== PABIR family member 2 (Pabir2) in Mus musculus ==

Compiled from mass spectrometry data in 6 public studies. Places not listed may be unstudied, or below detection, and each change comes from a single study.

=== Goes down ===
epiblast-like stem cells (72 h) vs 2iL ground state [mouse E14Tg2a embryonic stem cells]: quantified only in 2iL ground state (n=3)
2iL to serum/LIF for 7 days vs 2iL [mouse E14Tg2a embryonic stem cells]: quantified only in 2iL ground state (n=3)
IL-4 and IL-33 vs untreated [cultured primary mouse mast cells]: 3.2x (n=4)
IgE, IL-4 and IL-33 vs untreated [cultured primary mouse mast cells]: 3x (n=4)

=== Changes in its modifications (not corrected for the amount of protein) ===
S115 phosphorylation (Q6NZE7): dexamethasone vs untreated, both insulin-stimulated [mouse 3T3-L1 adipocytes differentiated in culture]: 2.8x lower (n=4)
S115 phosphorylation (Q6NZE7): dexamethasone vs untreated, both unstimulated [mouse 3T3-L1 adipocytes differentiated in culture]: 1.9x lower (n=4)
S115 and/or S119 phosphorylation (Q6NZE7): LY2090314 (100 nM, 20 min) vs DMSO [mouse 3T3-L1 adipocytes differentiated in culture]: 1.8x lower (n=4)
S115 and/or S119 phosphorylation (Q6NZE7): ERRα knockout vs wild type [hearts of 15-week-old male FVB mice]: quantified only in ERRα KO (n=5)
S119 phosphorylation (Q6NZE7): dexamethasone vs untreated, both insulin-stimulated [mouse 3T3-L1 adipocytes differentiated in culture]: 2.6x lower (n=4)
S119 phosphorylation (Q6NZE7): dexamethasone vs untreated, both unstimulated [mouse 3T3-L1 adipocytes differentiated in culture]: 2.1x lower (n=4)
S130 phosphorylation (Q6NZE7): etoposide (0.5 µM, 4 h) vs untreated [mouse embryonic stem cells grown in SILAC medium]: 1.8x higher (n=2)
S145 phosphorylation (Q6NZE7): dexamethasone vs untreated, both unstimulated [mouse 3T3-L1 adipocytes differentiated in culture]: 3x lower (n=4)
S23 phosphorylation (Q6NZE7): dexamethasone vs untreated, both insulin-stimulated [mouse 3T3-L1 adipocytes differentiated in culture]: 4.7x lower (n=4)
S25 phosphorylation (Q6NZE7): insulin stimulation vs no insulin, both untreated [3T3-L1 adipocytes differentiated in culture from fibroblasts]: 2.3x higher (n=4)
S25 phosphorylation (Q6NZE7): dexamethasone vs untreated, both insulin-stimulated [mouse 3T3-L1 adipocytes differentiated in culture]: 3.1x lower (n=4)
S25 phosphorylation (Q6NZE7): TNF vs untreated, both insulin-stimulated [mouse 3T3-L1 adipocytes differentiated in culture]: 1.9x higher (n=4)
S58 phosphorylation (Q6NZE7): insulin (100 nM, 10 min) vs no insulin, in dexamethasone-treated cells [mouse 3T3-L1 adipocytes differentiated in culture]: 3.9x higher (n=4)
S58 phosphorylation (Q6NZE7): dexamethasone vs untreated, both unstimulated [mouse 3T3-L1 adipocytes differentiated in culture]: 4.3x lower (n=4)